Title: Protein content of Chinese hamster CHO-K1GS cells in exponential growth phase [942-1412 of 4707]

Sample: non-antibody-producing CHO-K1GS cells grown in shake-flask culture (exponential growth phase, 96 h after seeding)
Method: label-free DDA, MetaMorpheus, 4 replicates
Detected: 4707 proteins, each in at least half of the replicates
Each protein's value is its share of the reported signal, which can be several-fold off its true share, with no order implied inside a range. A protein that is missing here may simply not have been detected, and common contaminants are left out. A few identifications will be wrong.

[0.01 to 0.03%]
Alanine--tRNA ligase (AARS) [G3HC79]; ATP-dependent translocase ABCB1 (ABCB1) [P21448]; Acyl-CoA dehydrogenase family member 10 (Acad10) [G3H290]; Cytosolic acyl coenzyme A thioester hydrolase (Acot7) [G3IJV7]; Medium-chain acyl-CoA ligase ACSF2, mitochondrial (Acsf2) [G3HBE7]; Actin like 6A (Actl6a) [G3I1D2]; ADP-dependent glucokinase (Adpgk) [G3HEJ5]; Actin filament-associated protein 1 (Afap1) [G3GWC2]; Annexin (Anxa11) [G3HHA9]; Annexin (Anxa5) [G3I5A4]; DNA-(apurinic or apyrimidinic site) endonuclease (APE) [Q9Z2J2]; ADP-ribosylation factor (Arf3) [G3I6J4]; PRA1 family protein (Arl6ip5) [G3GS61]; Actin-related protein 2/3 complex subunit 4 (Arpc4) [G3GX96]; H(+)-transporting two-sector ATPase (Atp6v1a) [G3H066]; ATP synthase protein 8 (ATP8) [Q27PQ1]; BCL2 antagonist/killer 1 (Bak1) [A1E3K4]; D-beta-hydroxybutyrate dehydrogenase, mitochondrial (Bdh1) [G3GSJ7]; BCL2 interacting protein 1 (Bnip1) [G3H9Q4]; Ribosome biogenesis protein BRX1 homolog (Brix1) [G3HKF6]; Chromobox protein homolog 5 (Cbx5) [Q6E6J6]; Coiled-coil domain-containing protein 86 (Ccdc86) [G3IE01]; Borealin (Cdca8) [G3HE13]; Chitinase domain-containing protein 1 (Chid1) [G3I3H9]; Cytosolic non-specific dipeptidase (Cndp2) [G3I692]; Canopy FGF signaling regulator 2 (Cnpy2) [G3HRP2]; Catechol O-methyltransferase (Comt) [G3HEP7]; COP9 signalosome complex subunit 4 (Cops4) [G3IA32].
Cytochrome c oxidase subunit 2 (COX2) [Q8WBA9]; Carnitine O-acetyltransferase (Crat) [G3IL47]; Casein kinase II subunit beta (Csnk2b) [G3HZG2]; CTP synthase (Ctps1) [G3HCN2]; CTR9 homolog, Paf1/RNA polymerase II complex component (Ctr9) [G3HYL1]; Dynactin subunit 2 (Dctn2) [G3HW48]; DnaJ heat shock protein family (Hsp40) member C8 (Dnajc8) [G3H1Z4]; Deoxynucleotidyltransferase terminal-interacting protein 2 (Dnttip2) [G3IG95]; Double PHD fingers 2 (Dpf2) [G3IIW0]; Dihydropyrimidinase-related protein 2 (Dpysl2) [G3HNK4]; Evolutionarily conserved signaling intermediate in Toll pathway, mitochondrial (Ecsit) [G3H694]; Eukaryotic translation initiation factor 3 subunit M (Eif3m) [G3GZB1]; Eukaryotic translation initiation factor 5A (Eif5a2) [G3I948]; Elongin-C (Eloc) [G3H9C9]; Elongator complex protein 3 (Elp3) [G3I6L2]; ER membrane protein complex subunit 7 (Emc7) [G3HIH0]; EMG1 N1-specific pseudouridine methyltransferase (Emg1) [G3GUQ7]; Ezrin (Ezr) [G3HWC3]; Fatty acyl-CoA reductase (Far1) [G3IJG2]; Flotillin (Flot2) [G3I7X1]; Glutaryl-CoA dehydrogenase, mitochondrial (Gcdh) [G3HCX5]; Growth hormone-inducible transmembrane protein (Ghitm) [G3HLR4]; Guanine nucleotide-binding protein G(i) subunit alpha-3 (GNAI3) [Q60397]; N-acetylglucosamine-1-phosphate transferase subunit gamma (Gnptg) [G3HBX0]; Golgin A3 (Golga3) [G3HCD5]; Golgi integral membrane protein 4 (Golim4) [G3HQ97]; Aspartate aminotransferase (Got1) [G3GZZ0]; glutathione-disulfide reductase (Gsr) [G3H609].
Glutathione synthetase (Gss) [G3HAP7]; Glutathione S-transferase (Gstm3) [G3ILF1]; Putative RNA-binding protein 15 (H671_1g1217) [G3IKP7]; RNA-binding protein 8A (H671_1g1349) [G3H2S5]; Pre-mRNA-splicing factor SPF27 (H671_1g3186) [G3HQH4]; U3 small nucleolar ribonucleoprotein protein MPP10 (H671_3g10500) [G3HQ32]; Ragulator complex protein LAMTOR1 (H671_3g8566) [G3II19]; Putative suppressor of SWI4 1 like protein (H671_4g12472) [G3H6E2]; Eukaryotic translation initiation factor 4H (H671_4g13040) [G3HLP4]; Histone deacetylase 1 (Hdac1) [G3H942]; Heme-binding protein 1 (Hebp1) [G3HB42]; High mobility group nucleosome binding domain 5 (Hmgn5) [G3I1P6]; Heterogeneous nuclear ribonucleoprotein H3 (Hnrnph3) [G3HAA1]; HtrA serine peptidase 2 (Htra2) [G3I7U9]; Mitochondrial amidoxime reducing component 2 (I79_000077) [G3GRD4]; Disintegrin and metalloproteinase domain-containing protein 10 (I79_000174) [G3GRM2]; Adenine phosphoribosyltransferase (I79_000224) [G3GRT0]; DnaJ homolog subfamily C member 3 (I79_000392) [G3GS78]; ubiquitinyl hydrolase 1 (I79_000586) [G3GSH2]; Arf-GAP with coiled-coil, ANK repeat and PH domain-containing protein (I79_000610) [G3GSJ5]; Disks large-like 1 (I79_000613) [G3GSJ8]; U2-associated protein SR140 (I79_000765) [G3GSZ3]; ATP synthase peripheral stalk subunit OSCP (I79_000839) [G3GT65]; Low-density lipoprotein receptor-related protein 8 (I79_001015) [G3GTN0]; Peptidyl-prolyl cis-trans isomerase (I79_001023) [G3GTN6]; Vitronectin (I79_001034) [G3GTP7]; Zinc finger protein 207 (I79_001063) [G3GTS4]; procollagen-proline 3-dioxygenase (I79_001409) [G3GUP2].
2',5'-phosphodiesterase 12 (I79_001449) [G3GUS6]; Golgin subfamily A member 4 (I79_001634) [G3GVA0]; Centromere protein V (I79_001748) [G3GVK9]; Transient receptor potential cation channel subfamily V member 2 (I79_001750) [G3GVL1]; Arginine--tRNA ligase, cytoplasmic (I79_001963) [G3GW47]; Serine/threonine-protein phosphatase (I79_002008) [G3GW88]; Cytochrome b-c1 complex subunit Rieske, mitochondrial (I79_002252) [G3GWW7]; RNA binding motif protein 34 (I79_002267) [G3GWY2]; Dihydroxyacetone phosphate acyltransferase (I79_002295) [G3GX08]; Protein phosphatase 1G (I79_002584) [G3GXU1]; phosphoribosylformylglycinamidine synthase (I79_002708) [G3GY52]; DNA-directed RNA polymerase subunit (I79_002751) [G3GY78]; Nuclear pore complex protein Nup88 (I79_002808) [G3GYD3]; 26S protease regulatory subunit 6A (I79_002888) [G3GYK8]; Kinesin-like protein (I79_002982) [G3GYS0]; Nucleolar protein 58 (I79_002996) [G3GYX1]; Cytochrome P450 20A1 (I79_003012) [G3GYV8]; Dihydrolipoamide acetyltransferase component of pyruvate dehydrogenase complex (I79_003040) [G3GYZ0]; Signal recognition particle receptor subunit beta (I79_003224) [G3GZG5]; DnaJ-like subfamily C member 13 (I79_003236) [G3GZH6]; Phosphoglycerate mutase 1 (I79_003415) [G3GZW8]; N-alpha-acetyltransferase 50 (I79_003540) [G3H065]; Reticulocalbin-2 (I79_003587) [G3H0D2]; Bcl-2-associated transcription factor 1 (I79_003696) [G3H0N2]; Calcineurin B homologous protein 1 (I79_003830) [G3H110]; Transcription factor CP2-like protein 1 (I79_003863) [G3H139]; 60S ribosomal protein L27 (I79_003875) [G3H151]; Vesicle transport through interaction with t-SNAREs-like 1B (I79_004066) [G3H1L7].
Large ribosomal subunit protein eL21 (I79_004135) [G3H1V1]; Endoplasmic reticulum junction formation protein lunapark (I79_004137) [G3H1V2]; YTH domain-containing family protein (I79_004174) [G3H1Y2]; Serine/threonine-protein phosphatase (I79_004269) [G3H298]; Heat shock 70 kDa protein 4 (I79_004332) [G3H2C4]; Chromobox protein-like 3 (I79_004410) [G3H2J7]; Regulation of nuclear pre-mRNA domain-containing protein 2 (I79_004564) [G3H2W1]; Kinesin-like protein (I79_004874) [G3H3P5]; Retrovirus-related Gag polyprotein (I79_004974) [G3H3Y2]; Small nuclear ribonucleoprotein-associated protein (I79_005053) [G3H453]; Transcriptional repressor p66 alpha (I79_005066) [G3H466]; Coatomer subunit epsilon (I79_005085) [G3H485]; Large ribosomal subunit protein eL20 (I79_005122) [G3H4C1]; Transcription factor A, mitochondrial (I79_005225) [G3H4M0]; WW domain-binding protein 11 (I79_005254) [G3H4P8]; Vacuolar protein sorting-associated protein 13C (I79_005376) [G3H509]; Talin-2 (I79_005377) [G3H510]; SPARC (I79_005459) [G3H584]; U2 small nuclear ribonucleoprotein A (I79_005480) [G3H5A2]; Tight junction protein ZO-1 (I79_005485) [G3H5A7]; Pleiotropic regulator 1 (I79_005571) [G3H5I9]; Proteasome subunit beta (I79_005704) [G3H5W0]; LIM and SH3 domain protein 1 (I79_005710) [G3H5W5]; Cleavage stimulation factor 64 kDa subunit (I79_005744) [G3H5Z5]; Serine palmitoyltransferase 2 (I79_005786) [G3H635]; dynamin GTPase (I79_005867) [G3H6B2]; Peptidyl-prolyl cis-trans isomerase (I79_005909) [G3H6F2]; Fibronectin type III domain-containing protein 3B (I79_005935) [G3H6H5].
Cell division cycle and apoptosis regulator protein 1 (I79_006063) [G3H6U4]; Nuclear cap-binding protein subunit 1 (I79_006282) [G3H7F1]; Alpha-1,3/1,6-mannosyltransferase ALG2 (I79_006304) [G3H7H3]; Nicastrin (I79_006475) [G3H7X9]; Sodium/potassium-transporting ATPase subunit alpha-2 (I79_006481) [G3H7Y5]; Translationally-controlled tumor protein (I79_006528) [G3H832]; RNA-binding protein 5 (I79_006633) [G3H8D3]; Periodic tryptophan protein 2-like (I79_006855) [G3H8W8]; WD repeat-containing protein 3 (I79_006877) [G3H916]; UPF0474 protein C5orf41-like (I79_007131) [G3H9Q1]; NADPH--hemoprotein reductase (I79_007261) [G3HA21]; Procollagen-lysine,2-oxoglutarate 5-dioxygenase 3 (I79_007293) [G3HA51]; ER membrane protein complex subunit 2 (I79_007552) [G3HAU3]; GTP-binding protein Rheb (I79_007675) [G3HB55]; 26S protease regulatory subunit 4 (I79_007793) [G3HBG5]; Sm protein F (I79_007823) [G3HBJ3]; Ubiquitin-associated protein 2-like (I79_008037) [G3HBZ8]; Transcriptional repressor p66-beta (I79_008053) [G3HC12]; Interleukin enhancer-binding factor 2 (I79_008060) [G3HC17]; tRNA (cytosine(34)-C(5))-methyltransferase (I79_008099) [G3HC95]; ATP-dependent RNA helicase (I79_008136) [G3HCC7]; Endophilin-A2 (I79_008168) [G3HCF8]; PAT complex subunit CCDC47 (I79_008318) [G3HCV1]; Peroxiredoxin-2 (I79_008337) [G3HCW9]; ATP-dependent RNA helicase DDX39 (I79_008391) [G3HD18]; Splicing factor, arginine/serine-rich 6 (I79_008493) [G3HDB3]; T-complex protein 1 subunit delta (I79_008649) [G3HDR3]; KRR1 small subunit processome component homolog (I79_008989) [G3HEK2].
Protein FAM98A (I79_009098) [G3HEV1]; Eukaryotic peptide chain release factor subunit 1 (I79_009142) [G3HEZ1]; Splicing factor 3A subunit 2 (I79_009270) [G3HFB4]; Adrenal ferredoxin (I79_009403) [G3HFP0]; Sorting nexin (I79_009486) [G3HFW9]; Stromal cell-derived factor 2-like protein 1 (I79_009504) [G3HFY6]; ADP-ribosylation factor GTPase-activating protein 1 (I79_009877) [G3HGY3]; Pre-mRNA-processing factor 6 (I79_009902) [G3HH07]; Large ribosomal subunit protein eL42 (I79_009931) [G3HH35]; leucine--tRNA ligase (I79_010043) [G3HHE3]; Leucyl-tRNA synthetase, cytoplasmic (I79_010044) [G3HHE4]; Histone deacetylase (I79_010219) [G3HHV8]; Iron-sulfur cluster assembly enzyme ISCU, mitochondrial (I79_010366) [G3HI99]; dolichyl-phosphate-mannose--protein mannosyltransferase (I79_010453) [G3HII2]; Lysine-specific histone demethylase (I79_010511) [G3HIN6]; Leucine zipper protein 1 (I79_010513) [G3HIN8]; Activated RNA polymerase II transcriptional coactivator p15 (I79_010528) [G3HIQ3]; Transportin-1 (I79_010569) [G3HIU2]; Heterogeneous nuclear ribonucleoprotein M (I79_010702) [G3HJ68]; peptidyl-tRNA hydrolase (I79_010731) [G3HJ91]; Eukaryotic translation initiation factor 3 subunit K (I79_010751) [G3HJA9]; Large ribosomal subunit protein eL30 (I79_011057) [G3HK42]; Lysosome-associated membrane glycoprotein 1 (I79_011073) [G3HK56]; 14-3-3 protein eta (I79_011108) [G3HK90]; Nucleolar transcription factor 1 (I79_011588) [G3HLJ8]; General transcription factor II-I (I79_011629) [G3HLN9]; ATP-citrate synthase (I79_011700) [G3HLV6]; Bromodomain containing 4 (I79_011810) [G3HM62].
Protein Wiz (I79_011813) [G3HM65]; DNA-directed RNA polymerase I subunit RPA49 (I79_011909) [G3HME9]; Amyloid-beta A4 protein (I79_011926) [G3HMG4]; Platelet glycoprotein 4 (I79_011940) [G3HMH7]; Uncharacterized protein C3orf26-like (I79_012001) [G3HMN2]; hydroxymethylglutaryl-CoA lyase (I79_012073) [G3HMV6]; 40S ribosomal protein S4 (I79_012089) [G3HMW2]; Stomatin-like protein 2 (I79_012143) [G3HN13]; Large ribosomal subunit protein uL18 (I79_012334) [G3HNJ6]; Proteasome subunit beta type-1 (I79_012433) [G3HNT9]; Triosephosphate isomerase (I79_012448) [G3HNV4]; Splicing factor U2AF 35 kDa subunit (I79_012459) [G3HNW3]; Phosphoglycerate kinase (I79_012485) [G3HNY4]; Kinesin-like protein KIF15 (I79_012548) [G3HP44]; Cleft lip and palate transmembrane protein 1-like (I79_012642) [G3HPD2]; 3-keto-steroid reductase (I79_013106) [G3HQK2]; Thioredoxin reductase 1, cytoplasmic (I79_013121) [G3HQL6]; Flotillin (I79_013152) [G3HQP7]; 3-ketoacyl-CoA thiolase B, peroxisomal (I79_013210) [G3HQV4]; Carboxypeptidase D (I79_013358) [G3HR95]; Protein arginine N-methyltransferase 5 (I79_013398) [G3HRD3]; Extended synaptotagmin-1 (I79_013503) [G3HRQ6]; Partner of Y14 and mago (I79_013513) [G3HRK8]; Treacle protein (I79_013664) [G3HS38]; Nucleoporin SEH1 (I79_013906) [G3HSR1]; Host cell factor (I79_013956) [G3HSV8]; Large ribosomal subunit protein uL15m (I79_013984) [G3HSY4]; Heterogeneous nuclear ribonucleoprotein L-like (I79_013997) [G3HSZ7].
Nucleosome assembly protein 1-like 1 (I79_014020) [G3HT18]; Cytoplasmic FMR1-interacting protein (I79_014098) [G3HT77]; Septin-7 (I79_014218) [G3HTJ2]; Ribosome assembly factor mrt4 (I79_014425) [G3HU22]; Aldehyde oxidase (I79_014624) [G3HUL2]; Parafibromin (I79_014650) [G3HUN7]; Protein unc-84-like A (I79_014665) [G3HUQ1]; Striatin (I79_014730) [G3HUW2]; THO complex subunit 1 (I79_014746) [G3HUX5]; Poly(RC)-binding protein 2 (I79_014816) [G3HV39]; Golgi resident protein GCP60 (I79_014846) [G3HV69]; procollagen-lysine 5-dioxygenase (I79_015057) [G3HVR6]; Nidogen-1 (I79_015301) [G3HWE4]; Scavenger receptor class B member 1 (I79_015570) [G3HX53]; Biorientation of chromosomes in cell division protein 1-like (I79_015721) [G3HXJ8]; Annexin (I79_015744) [G3HXL6]; NFU1 iron-sulfur cluster scaffold homolog, mitochondrial (I79_015748) [G3HXM0]; Ribosome biogenesis protein NSA2 homolog (I79_015802) [G3HXP0]; RNA helicase (I79_015859) [G3HXU5]; Large ribosomal subunit protein eL28 (I79_016110) [G3HYH7]; DNA-directed RNA polymerases I and III subunit RPAC1 (I79_016238) [G3HYU6]; Armadillo repeat-containing protein 10 (I79_016243) [G3HYV1]; Pleckstrin-likey-like domain family B member 3 (I79_016283) [G3HYZ0]; NADH dehydrogenase [ubiquinone] flavoprotein 2, mitochondrial (I79_016320) [G3HZ25]; Ras-related protein Rab-31 (I79_016329) [G3HZ34]; Large proline-rich protein BAG6 (I79_016467) [G3HZG6]; RNA helicase (I79_016476) [G3HZH3]; Trans-1,2-dihydrobenzene-1,2-diol dehydrogenase (I79_016641) [G3HZX7].
60S ribosome subunit biogenesis protein NIP7 homolog (I79_016682) [G3I011]; Uncharacterized protein (I79_016739) [G3I062]; Elongation factor 1-gamma (I79_016749) [G3I072]; 28S ribosomal protein S35, mitochondrial (I79_016997) [G3I0V6]; Chromosome-associated kinesin KIF4 (I79_017214) [G3I1F9]; Peptidyl-cysteine S-nitrosylase GAPDH (I79_017344) [G3I1S5]; Prosaposin (I79_017410) [G3I1Y9]; Plexin-B2 (I79_017750) [G3I2V6]; Casein kinase II subunit alpha (I79_017768) [G3I2X3]; NADH dehydrogenase [ubiquinone] 1 alpha subcomplex subunit 3 (I79_017845) [G3I345]; U4/U6 small nuclear ribonucleoprotein Prp31 (I79_017847) [G3I346]; Nidogen-1 (I79_018113) [G3I3U5]; Discoidin, CUB and LCCL domain-containing protein 2 (I79_018124) [G3I3V6]; NADH dehydrogenase [ubiquinone] iron-sulfur protein 8, mitochondrial (I79_018150) [G3I3X9]; Glutathione S-transferase (I79_018157) [G3I3Y6]; Something about silencing protein 10 (I79_018293) [G3I4B7]; General transcription factor 3C polypeptide 1 (I79_018332) [G3I4F4]; Protein Red (I79_018635) [G3I591]; Amino acid transporter (I79_018852) [G3I5U4]; Peroxisomal membrane protein PEX14 (I79_018868) [G3I5V9]; Histone-lysine N-methyltransferase, H3 lysine-9 specific 5 (I79_018903) [G3I5Z2]; Prostaglandin reductase 1 (I79_018906) [G3I5Z5]; Actin, cytoplasmic 2 (I79_019066) [G3I6E6]; Splicing factor 1 (I79_019082) [G3I6H3]; EH domain-containing protein 1 (I79_019087) [G3I6F9]; LEM domain-containing protein 2 (I79_019226) [G3I6U8]; Kinesin-like protein (I79_019239) [G3I6W1]; WD repeat-containing protein 46 (I79_019244) [G3I6W6].
Heterogeneous nuclear ribonucleoprotein D0 (I79_019367) [G3I782]; Extended synaptotagmin-2 (I79_019435) [G3I7E7]; Methylcrotonoyl-CoA carboxylase subunit alpha, mitochondrial (I79_019467) [G3I7H8]; Endoplasmic reticulum metallopeptidase 1 (I79_019506) [G3I7L3]; Eukaryotic translation initiation factor 3 subunit C (I79_019512) [G3I7L9]; Ataxin-2-like protein (I79_019514) [G3I7M1]; Nucleolar MIF4G domain-containing protein 1 (I79_019564) [G3I7R7]; Liver carboxylesterase 4 (I79_019626) [G3I7X5]; Carboxylic ester hydrolase (I79_019629) [G3I7X7]; Ubiquitin-associated protein 2 (I79_019712) [G3I854]; Suppressor of G2 allele of SKP1-like (I79_019794) [G3I8D0]; Bromodomain adjacent to zinc finger domain protein 1A (I79_019887) [G3I8L1]; EF-hand domain-containing protein D2 (I79_020086) [G3I952]; Cytochrome b-c1 complex subunit 7 (I79_020129) [G3I994]; Neudesin (I79_020139) [G3I9A3]; Proteasome subunit alpha type (I79_020214) [G3I9G7]; Surfeit locus protein 4 (I79_020326) [G3I9S0]; Surfeit locus protein 6 (I79_020334) [G3I9S5]; Ras-related protein Rab-6A (I79_020378) [G3I9W7]; receptor protein-tyrosine kinase (I79_020426) [G3IA10]; DNA-directed RNA polymerase (I79_020604) [G3IAH6]; Nucleolar protein 6 (I79_020621) [G3IAJ8]; SMC hinge domain-containing protein (I79_020720) [G3IAU0]; Golgi-associated plant pathogenesis-related protein 1 (I79_020842) [G3IB53]; V-type proton ATPase subunit S1 (I79_021034) [G3IBK8]; Nucleoporin 50 kDa (I79_021241) [G3IC53]; Lactadherin (I79_021326) [G3ICD3]; F-actin-capping protein subunit alpha (I79_021855) [G3IDS2].
RNA helicase (I79_021856) [G3IDS3]; MICOS complex subunit (I79_021880) [G3IDU3]; Aldose reductase-related protein 2 (I79_021963) [G3IE21]; Protein kinase C delta-binding protein (I79_022091) [G3IEE4]; Large ribosomal subunit protein uL1m (I79_022184) [G3IEN3]; Transcription elongation factor B polypeptide 2 (I79_022430) [G3IFA9]; Flap endonuclease 1 (I79_022524) [G3IFK1]; Programmed cell death protein 6 (I79_022645) [G3IFX0]; Protein unc-45-like A (I79_022697) [G3IG20]; Torsin-1B (I79_023076) [G3IGZ8]; Actin-related protein 2 (I79_023522) [G3II56]; Sterol-4-alpha-carboxylate 3-dehydrogenase, decarboxylating (I79_023549) [G3II81]; Eukaryotic translation initiation factor 4E (I79_023644) [G3IIH3]; Nucleosome assembly protein 1-like 4 (I79_023761) [G3IIT5]; Leucine-rich repeat flightless-interacting protein 1 (I79_023832) [G3IJ02]; Pinin (I79_023988) [G3IJF5]; NHP2-like protein 1 (I79_024025) [G3IJJ0]; Pre-mRNA-processing-splicing factor 8 (I79_024091) [G3IJQ5]; PITSLRE serine/threonine-protein kinase CDC2L1 (I79_024191) [G3IJZ9]; WD repeat-containing protein 75 (I79_024229) [G3IK36]; Peroxisomal N(1)-acetyl-spermine/spermidine oxidase (I79_024351) [G3IKF0]; phosphoserine transaminase (I79_024382) [G3IKH9]; Ribosomal RNA processing protein 1-like A (I79_024460) [G3IKQ7]; Protein transport protein Sec31A (I79_024610) [G3IL48]; proton-translocating NAD(P)(+) transhydrogenase (I79_024624) [G3IL62]; Nucleoporin NUP188-like (I79_024656) [G3IL93]; 26S proteasome non-ATPase regulatory subunit 1 (I79_024743) [G3ILH7]; 26S proteasome non-ATPase regulatory subunit 5 (I79_024849) [G3ILS7].
26S proteasome non-ATPase regulatory subunit 13 (I79_024894) [G3ILX2]; 26S proteasome non-ATPase regulatory subunit 1 (I79_024971) [G3IM40]; Signal peptidase complex subunit 2 (I79_025033) [G3IM98]; Solute carrier family 12 member 7 (I79_025098) [G3IMF9]; Nucleolar protein 9 (I79_025138) [G3IMJ8]; Tight junction protein ZO-2 (I79_025142) [G3IMK2]; 26S proteasome non-ATPase regulatory subunit 13 (I79_025448) [G3IND2]; Microtubule-associated protein 6 (I79_025566) [G3INN8]; succinate--CoA ligase (ADP-forming) (I79_025699) [G3IP00]; Pre-mRNA-processing-splicing factor 8 (I79_025881) [G3IPH0]; 26S proteasome non-ATPase regulatory subunit 3 (I79_026038) [G3IPV6]; Isopentenyl-diphosphate Delta-isomerase 1 (Idi1) [G3GR90]; IKBKB interacting protein (Ikbip) [G3I2N0]; IMP U3 small nucleolar ribonucleoprotein 4 (Imp4) [G3HXD9]; Inner centromere protein (Incenp) [G3IK71]; Importin subunit alpha (Kpna6) [G3H951]; Protein KRI1 homolog (Kri1) [G3H6B9]; Laminin subunit beta-2 (Lamb2) [G3IB69]; Legumain (Lgmn) [G3I1H5]; DNA ligase (Lig3) [G3GTU1]; LIM domain and actin binding 1 (Lima1) [G3HX69]; Cytochrome c oxidase assembly protein COX15 homolog (LOC100751499) [G3IBW2]; NADH-cytochrome b5 reductase (LOC100752211) [G3H3L4]; Histone H1.2 (LOC100752904) [G3HDU1]; Coiled-coil-helix-coiled-coil-helix domain-containing protein 2 (LOC100754041) [G3I2L7]; Eukaryotic translation initiation factor 4C (LOC100758579) [G3HTM9]; AFG3-like protein 1 (LOC100758986) [G3GRP9]; Holocytochrome c-type synthase (LOC100763541) [G3IDF9].
Nucleoside diphosphate kinase (LOC100765914) [G3HBD4]; Cathepsin L1 (LOC100768693) [G3INC5]; Heterogeneous nuclear ribonucleoprotein G (LOC100770709) [G3H9H7]; Large ribosomal subunit protein uL30 (LOC100771117) [G3HMJ8]; Large subunit GTPase 1 homolog (Lsg1) [G3GSI7]; Protein MAK16 homolog (Mak16) [G3H056]; Microtubule-associated protein RP/EB family member 1 (Mapre1) [G3HE84]; Mitochondrial antiviral-signaling protein (Mavs) [G3H421]; methylcrotonoyl-CoA carboxylase (Mccc2) [G3HIT4]; LRP chaperone MESD (Mesd) [G3I9P1]; Methionine aminopeptidase 2 (Metap2) [G3HBJ9]; Mitochondrial intermediate peptidase (Mipep) [G3H8R2]; Large ribosomal subunit protein uL2 (Mrpl2) [G3HR77]; 39S ribosomal protein L41, mitochondrial (Mrpl41) [G3I5Y6]; 28S ribosomal protein S23, mitochondrial (Mrps23) [G3H1E0]; 28S ribosomal protein S34, mitochondrial (Mrps34) [G3HBN7]; Small ribosomal subunit protein uS5m (Mrps5) [G3H025]; S-methyl-5'-thioadenosine phosphorylase (MTAP) [G3I0I7]; N(alpha)-acetyltransferase 25, NatB auxiliary subunit (Naa25) [G3H283]; Condensin complex subunit 1 (Ncapd2) [G3GUM5]; Neutral cholesterol ester hydrolase 1 (Nceh1) [G3H6H1]; NADH dehydrogenase [ubiquinone] 1 alpha subcomplex subunit 7 (Ndufa7) [G3I5R3]; NADH dehydrogenase [ubiquinone] 1 beta subcomplex subunit 4 (Ndufb4) [G3HAI5]; NADH dehydrogenase [ubiquinone] 1 beta subcomplex subunit 5, mitochondrial (Ndufb5) [G3I1D5]; NADH dehydrogenase [ubiquinone] iron-sulfur protein 7, mitochondrial (Ndufs7) [G3HF74]; Neuroguidin (Ngdn) [G3HDG3]; Nucleolar protein 11 (Nol11) [G3HCS8]; Nucleolar and coiled-body phosphoprotein 1 isoform X1 (Nolc1) [G3HXV5].
Nucleolar protein 16 (Nop16) [G3H196]; Nucleolar and spindle-associated protein 1 (Nusap1) [G3H104]; PAK1 interacting protein 1 (Pak1ip1) [G3HST8]; Protein-serine/threonine kinase (Pdk3) [G3HQ51]; Prefoldin subunit 6 (Pfdn6) [G3I6W5]; Phospholipase A-2-activating protein (Plaa) [G3HH63]; Serine/threonine-protein kinase PLK (Plk1) [G3IN30]; GDP-fucose protein O-fucosyltransferase 1 (POFUT1) [P83337]; Pogo transposable element derived with ZNF domain (Pogz) [G3H306]; peptidylprolyl isomerase (Ppig) [G3GU87]; Peptidyl-prolyl cis-trans isomerase (Ppil1) [G3HKD0]; cAMP-dependent protein kinase type I-alpha regulatory subunit (Prkar1a) [G3H853]; Pre-mRNA-splicing factor 38A (Prpf38a) [G3GW00]; Ribose-phosphate pyrophosphokinase 2 (Prps2) [G3I9Z3]; Proteasome subunit alpha type (Psma1) [G3HSE4]; Proteasome subunit alpha type (Psma2) [G3HSF3]; Proteasome subunit alpha type (Psma4) [G3H0C2]; Proteasome subunit beta (Psmb2) [G3H9V0]; Proteasome subunit beta (Psmb7) [G3I9D3]; 26S proteasome non-ATPase regulatory subunit 7 (Psmd7) [G3I018]; Polypyrimidine tract-binding protein 3 isoform X9 (Ptbp3) [G3HPJ9]; Pseudouridine synthase 1 (Pus1) [G3HCC4]; Ras-related protein Rab (Rab32) [G3I7B3]; RAB34, member RAS oncogene family (Rab34) [G3IGH9]; small monomeric GTPase (Rab5c) [G3HLW5]; Rac GTPase-activating protein 1 (Racgap1) [G3HX62]; RAS like proto-oncogene A (Rala) [G3GV75]; E3 ubiquitin-protein ligase RBBP6 isoform X4 (Rbbp6) [G3IIN9].
Oligoribonuclease, mitochondrial (Rexo2) [G3I230]; Transforming protein RhoA (Rhoa) [G3H8F9]; Ras homolog family member G (Rhog) [G3I3B5]; Regulation of nuclear pre-mRNA domain-containing protein (Rprd1b) [G3GXY4]; Protein S100-A10 (S100a10) [G3HUU7]; Carboxypeptidase (Scpep1) [G3H1D5]; Protein SEC13 homolog (Sec13) [G3GX44]; Protein transport protein SEC23 (Sec23a) [G3HGF9]; Protein transport protein Sec24C (Sec24c) [G3GWP1]; Protein sel-1 homolog 1 isoform X1 (Sel1l) [G3HA80]; sphinganine-1-phosphate aldolase (Sgpl1) [G3H6R7]; SH3 domain-binding glutamic acid-rich-like protein (Sh3bgrl) [G3I1P5]; Signal-induced proliferation-associated 1-like protein 1 (Sipa1l1) [G3HTN5]; S-phase kinase-associated protein 1 (Skp1) [G3H2C9]; Monocarboxylate transporter 1 (Slc16a1) [G3IDS7]; long-chain-fatty-acid--CoA ligase (Slc27a3) [G3HC13]; Putative sodium-coupled neutral amino acid transporter 10 (Slc38a10) [G3GX59]; Sarcolemma associated protein (Slmap) [G3GUR8]; Small nuclear ribonucleoprotein Sm D1 (Snrpd1) [G3HGH4]; Sorting nexin-1 (Snx1) [G3H530]; SPRY domain containing 4 (Spryd4) [G3HRN5]; Lupus La protein (Ssb) [G3GU92]; Spermatid perinuclear RNA-binding protein (Strbp) [G3HLH5]; dolichyl-diphosphooligosaccharide--protein glycotransferase (Stt3b) [G3GV85]; Syntaxin-4 (Stx4) [G3I7C7]; ATP-dependent RNA helicase SUPV3L1, mitochondrial (Supv3l1) [G3H6T7]; FAST kinase domain-containing protein 4 (Tbrg4) [G3HMC7]; Tuftelin-interacting protein 11 (Tfip11) [G3HTC0].
Protein THEM6 (Them6) [G3I916]; THO complex 5 (Thoc5) [G3HP10]; Mitochondrial import inner membrane translocase subunit (Timm10) [G3HRI3]; Tubulointerstitial nephritis antigen like 1 (Tinagl1) [G3H1W4]; Transmembrane emp24 domain-containing protein 5 (Tmed5) [G3HED4]; Transmembrane protein 33 (Tmem33) [G3IGD1]; Thioredoxin-related transmembrane protein 2 (Tmx2) [G3HRH4]; TOX high mobility group box family member 4 (Tox4) [G3HWS2]; Tetraspanin (Tspan6) [G3H5Y9]; Alpha-taxilin (Txlna) [G3H949]; ubiquitinyl hydrolase 1 (Usp36) [G3H3E7]; Cirhin (Utp4) [G3HKU4]; Vesicle-associated membrane protein 8 (Vamp8) [G3HPZ0]; Valine--tRNA ligase, mitochondrial (Vars2) [G3HQP2]; VPS26, retromer complex component A (Vps26a) [G3H6T8]; Tryptophan--tRNA ligase, cytoplasmic (Wars1) [G3HIX6]; Superkiller complex protein 8 (Wdr61) [G3H0B9]; WD repeat domain 74 (Wdr74) [G3IHN4]; Exportin-5 (Xpo5) [G3HYU7]; Zinc finger CCCH-type antiviral protein 1 (Zc3hav1) [G3HH79]; CAAX prenyl protease (Zmpste24) [G3HCM4]; Zinc finger protein 622 (Znf622) [G3HM30]; Centromere/kinetochore protein zw10 homolog (Zw10) [G3ILM5].